## CD63, Tetraspanin, Equus caballus [F7CEQ2]

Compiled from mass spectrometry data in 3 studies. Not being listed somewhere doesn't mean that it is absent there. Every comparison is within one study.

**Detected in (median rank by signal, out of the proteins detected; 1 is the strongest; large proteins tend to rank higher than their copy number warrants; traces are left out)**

myofibroblasts — #690 of 3200 (1 study)
superficial digital flexor tendon — #1400 of 4600 (1 study)
deep digital flexor tendon — #1400 of 3900 (1 study)
common digital extensor tendon — #1700 of 3800 (1 study)
articular cartilage — #1900 of 3000 (1 study)